# Tyrosyl-DNA phosphodiesterase 2 (Tdp2) in Rattus norvegicus

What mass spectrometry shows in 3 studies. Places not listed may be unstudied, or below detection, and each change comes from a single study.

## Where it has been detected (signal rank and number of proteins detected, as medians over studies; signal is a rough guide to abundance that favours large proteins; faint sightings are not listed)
- INS-1E cells [#4600 of 10000 (1 study)]
- heart primordium [#5000 of 7200 (1 study)]

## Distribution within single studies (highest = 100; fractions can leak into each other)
- fractions of INS-1E cells: cytoplasm 100, whole 83, membranes 75, nucleus 38

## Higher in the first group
- 7-day myotubes vs undifferentiated myoblasts, in membrane-enriched fraction of rat L6 myoblast cell line differentiated into myotubes: 1.5-fold (n=3)

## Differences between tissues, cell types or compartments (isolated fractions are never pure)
- nucleus vs total lysate, in Rattus norvegicus INS-1E cells: 2.3-fold lower (n=3)